**Whole-cell proteome of human U2OS osteosarcoma cells [1-319 of 6703]**

Untreated parental U2OS cells, a human osteosarcoma line, were lysed whole and their proteins measured. ARID1A is a subunit of the BAF (SWI/SNF) chromatin remodelling complex that is often mutated in cancer.

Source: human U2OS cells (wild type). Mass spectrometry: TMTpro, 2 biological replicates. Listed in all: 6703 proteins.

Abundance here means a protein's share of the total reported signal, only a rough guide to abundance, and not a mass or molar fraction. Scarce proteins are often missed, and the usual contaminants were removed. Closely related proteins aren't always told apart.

PLEC: 1.3%; AHNAK: 1.2%; VIM: 0.93%; MYH9: 0.72%; FLNA: 0.6%; PKM: 0.47%; ANXA2: 0.43%; DYNC1H1: 0.41%; SPTAN1: 0.4%; ENO1: 0.38%; PRKDC: 0.36%; HSPD1: 0.35%; TLN1: 0.35%; VCP: 0.28%; FLNC: 0.27%; SPTBN1: 0.27%; FLNB: 0.27%; PPIA: 0.26%; GAPDH: 0.25%; CLTC: 0.24%; LGALS1: 0.23%; ACTB: 0.22%.
FASN: 0.21%; MAP4: 0.21%; AHNAK2: 0.2%; P4HB: 0.2%; HSPA5: 0.2%; KTN1: 0.2%; VCL: 0.2%; EEF2: 0.2%; HSP90B1: 0.18%; HSPA8: 0.18%; LDHA: 0.18%; NCL: 0.17%; ANXA5: 0.17%; TAGLN2: 0.17%; IQGAP1: 0.16%; XRCC6: 0.16%; MAP1B: 0.16%; SYNE2: 0.15%; LRPPRC: 0.15%; H4C1: 0.15%; CKAP5: 0.15%; ITGB1: 0.15%.
PGK1: 0.15%; DHRS2: 0.14%; ACTN1: 0.14%; MVP: 0.14%; SNRNP200: 0.14%; DST: 0.14%; HNRNPU: 0.14%; UTRN: 0.14%; GCN1: 0.14%; NPM1: 0.14%; UBA1: 0.14%; TFRC: 0.13%; HSPA4: 0.13%; SMC2: 0.13%; YWHAZ: 0.13%; ANXA1: 0.13%; CAP1: 0.13%; EPB41L2: 0.13%; MTHFD1: 0.13%; CCT5: 0.13%; GSTP1: 0.12%; HNRNPK: 0.12%.
LMNA: 0.12%; RPLP0: 0.12%; MYH10: 0.12%; NUMA1: 0.12%; LMNB1: 0.12%; DDX1: 0.12%; CFL1: 0.12%; XRCC5: 0.12%; PDIA6: 0.12%; SMC4: 0.12%; MSN: 0.12%; SERPINH1: 0.12%; EPRS1: 0.12%; CALB2: 0.11%; CCT8: 0.11%; DHX9: 0.11%; LDHB: 0.11%; CALR: 0.11%; G6PD: 0.11%; HDLBP: 0.11%; CCT2: 0.11%; TARS1: 0.11%.
PARP1: 0.11%; HADHA: 0.11%; CCT7: 0.11%; NES: 0.11%; MACF1: 0.11%; ACTN4: 0.11%; ATP5F1A: 0.11%; RRBP1: 0.11%; HSPH1: 0.11%; TPR: 0.11%; KPNB1: 0.11%; PPIB: 0.1%; FSCN1: 0.1%; CAD: 0.1%; RPS3: 0.1%; FKBP4: 0.1%; VDAC2: 0.1%; EEF1A1: 0.1%; CSE1L: 0.1%; CKAP4: 0.1%; PRDX1: 0.1%; NASP: 0.1%.
SMC1A: 0.1%; TUBB: 0.099%; UGP2: 0.099%; PRPF8: 0.098%; PDIA3: 0.098%; DDB1: 0.098%; MDH2: 0.098%; STIP1: 0.097%; HSP90AB1: 0.097%; ITGAV: 0.095%; RPL4: 0.095%; HNRNPR: 0.094%; RPN1: 0.094%; MKI67: 0.094%; TCP1: 0.094%; XPO1: 0.094%; XPO5: 0.094%; TAGLN: 0.093%; EEF1G: 0.093%; PDIA4: 0.092%; PSMC3: 0.092%; ACLY: 0.092%.
RPS2: 0.092%; SSB: 0.089%; MCAM: 0.089%; PGD: 0.088%; GANAB: 0.087%; MSH6: 0.087%; GART: 0.087%; PYGL: 0.086%; UBR4: 0.086%; EIF5B: 0.086%; GOLGB1: 0.085%; AHCY: 0.085%; RANBP2: 0.085%; COPA: 0.085%; SND1: 0.084%; NCAPD2: 0.084%; ANXA6: 0.084%; TOP2A: 0.084%; MCM4: 0.083%; CCT6A: 0.083%; PFN1: 0.082%; SUPT16H: 0.082%.
HUWE1: 0.081%; DDX21: 0.081%; CCT3: 0.08%; EIF4G1: 0.08%; ESYT1: 0.079%; CCT4: 0.079%; GARS1: 0.079%; CLIC4: 0.079%; HK1: 0.079%; ALDOA: 0.079%; PDCD11: 0.079%; PSMD2: 0.078%; RPS4X: 0.078%; IMPDH2: 0.077%; EIF4G2: 0.077%; RARS1: 0.077%; EEA1: 0.077%; VPS13C: 0.077%; HNRNPM: 0.076%; STMN1: 0.076%; EFTUD2: 0.075%; SF3B3: 0.075%.
HSPB1: 0.075%; NNT: 0.075%; HNRNPC: 0.075%; IARS1: 0.075%; PDS5A: 0.075%; MSH2: 0.075%; UGGT1: 0.075%; HEATR1: 0.075%; EIF3A: 0.074%; YWHAE: 0.073%; RTCB: 0.073%; HSPA9: 0.073%; PRMT1: 0.072%; HYOU1: 0.072%; MDN1: 0.072%; MYO1C: 0.071%; VDAC1: 0.071%; SCARB2: 0.071%; FERMT2: 0.071%; COPB1: 0.07%; SLC3A2: 0.07%; PSMC2: 0.069%.
RPS19: 0.069%; RPLP2: 0.069%; RPS3A: 0.069%; SMC3: 0.069%; CDC42: 0.068%; CTNNA1: 0.068%; MYOF: 0.068%; VARS1: 0.068%; CALD1: 0.068%; DDX27: 0.068%; DDX3X: 0.067%; APEH: 0.067%; HCFC1: 0.067%; CRYAB: 0.067%; CORO1C: 0.067%; HNRNPA2B1: 0.066%; ATP5F1B: 0.066%; UBA6: 0.066%; PAICS: 0.066%; SF3B1: 0.066%; MCM3: 0.066%; RPL7A: 0.066%.
RPL23A: 0.066%; PSMD1: 0.066%; DDX5: 0.066%; AP2B1: 0.065%; RPL7: 0.065%; ABLIM1: 0.065%; USP9X: 0.065%; TNPO1: 0.065%; PHLDB1: 0.065%; IMMT: 0.065%; SYMPK: 0.064%; NPEPPS: 0.064%; LARS1: 0.064%; USP7: 0.064%; MAGED2: 0.064%; PDCD6IP: 0.064%; PLOD2: 0.064%; ILF2: 0.063%; CLIC1: 0.063%; ACO2: 0.063%; DBN1: 0.063%; ILF3: 0.063%.
YARS1: 0.063%; CANX: 0.063%; CNDP2: 0.063%; ALDH18A1: 0.063%; PRDX6: 0.063%; SEC31A: 0.062%; RCN1: 0.062%; RPN2: 0.062%; RNF213: 0.062%; ALDH7A1: 0.062%; QARS1: 0.062%; ACAA2: 0.062%; MTREX: 0.062%; RANGAP1: 0.062%; RPS7: 0.062%; WDR1: 0.062%; PRDX3: 0.062%; NUP93: 0.061%; MATR3: 0.061%; SEPTIN9: 0.061%; LRP1: 0.061%; TCOF1: 0.06%.
SRPRA: 0.06%; GPC1: 0.06%; PHGDH: 0.06%; MDH1: 0.06%; RACK1: 0.06%; YWHAQ: 0.06%; PA2G4: 0.06%; RPL17: 0.06%; DCTN1: 0.06%; CAPN2: 0.06%; EIF2AK2: 0.059%; ACO1: 0.059%; PSMD13: 0.059%; RPS6: 0.059%; IPO7: 0.059%; PSMD11: 0.059%; SYNCRIP: 0.059%; SERBP1: 0.059%; NCKAP1: 0.059%; SFPQ: 0.059%; ANLN: 0.059%; TOP2B: 0.059%.
ERC1: 0.059%; PCNA: 0.058%; CAND1: 0.058%; SMCHD1: 0.058%; AARS1: 0.058%; ALDH2: 0.058%; MCM2: 0.058%; NSF: 0.058%; CSTF3: 0.058%; PITPNB: 0.058%; VDAC3: 0.057%; IARS2: 0.057%; TPM1: 0.057%; POLR2A: 0.057%; NSUN2: 0.057%; RTRAF: 0.057%; CSDE1: 0.057%; S100A10: 0.057%; ACACA: 0.057%; CS: 0.056%; ADAR: 0.056%; RPL3: 0.056%.
PGM1: 0.056%; ECPAS: 0.056%; IQGAP3: 0.056%; IPO5: 0.056%; ACADVL: 0.055%; COPG1: 0.055%; EEF1D: 0.055%; PSMC5: 0.055%; ATIC: 0.055%; NUP98: 0.055%; MYO1B: 0.055%.

Large cytoskeletal and adhesion proteins lead the list, including plectin, AHNAK, vimentin, non-muscle myosin-9, filamins and talin. High vimentin and filamin-A fit the mesenchymal origin of this bone tumour line.